Title: Homo sapiens TTMP – TPA-induced transmembrane protein [Q5BVD1]

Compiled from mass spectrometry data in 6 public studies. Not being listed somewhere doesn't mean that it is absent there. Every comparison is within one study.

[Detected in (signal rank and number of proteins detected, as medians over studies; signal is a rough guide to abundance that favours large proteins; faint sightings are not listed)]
- colon organoids [#3500 of 6800 (1 study)]
- HEK293T cells [#4600 of 8100 (1 study)]
- HFFF-TERT fibroblasts (Homo sapiens with Human betaherpesvirus 5) [#5100 of 7800 (1 study)]
- LS1034 cells [#5200 of 7900 (1 study)]

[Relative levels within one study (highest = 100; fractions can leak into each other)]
- HCC1954 cells 100, HCC70 cells 87, HCC1937 cells 81, BT-549 cells 64, down to LCC2 cells 30
- BT-20 cells 100, HCC1419 cells 75, SUM149PT cells 48, T47D cells 44, down to MDA-MB-157 cells 26

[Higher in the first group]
- elesclomol with CuCl2 vs vehicle (DMSO), in human HT-1080 fibrosarcoma cells: 1.8-fold (n=3)